AFF2 – AF4/FMR2 family member 2 in Homo sapiens

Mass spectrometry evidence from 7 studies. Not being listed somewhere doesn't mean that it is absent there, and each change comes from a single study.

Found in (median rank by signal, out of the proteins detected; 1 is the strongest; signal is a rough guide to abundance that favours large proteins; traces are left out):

* RCC4 cells: #4100 of 6300 (1 study)
* T-REx-293 cells: #5800 of 8900 (1 study)
* PANC-1 cells: #6000 of 8600 (1 study)

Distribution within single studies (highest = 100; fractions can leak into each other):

* RCH-ACV cells 100, COG-LL-402h cells 85, COG-LL-319h cells 57, 697 cells 54, down to NALL-1 cells 5

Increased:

* RMC-7977 (168 h) vs DMSO [human PANC-1 pancreatic cancer cells]: 2.1× (n=3)

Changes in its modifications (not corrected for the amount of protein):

* K694 acetylation (P51816): MS-275 (3 µM, 24 h) vs untreated [human HAP1 cells]: 1.9× higher (n=3)
* K960 acetylation (P51816): HDAC3 knockout with catalytically inactive HDAC3 vs wild type [human HAP1 cells]: 1.6× lower (n=3)
* S639 phosphorylation (P51816): 30 min anti-IgM stimulation vs unstimulated, both with DMSO solvent [human BL-2 Burkitt lymphoma cells]: 2× higher (n=2)
* S639 phosphorylation (P51816): additional 10% serum (10 min) vs untreated [human SU-DHL-4 cells]: 12× higher (n=4)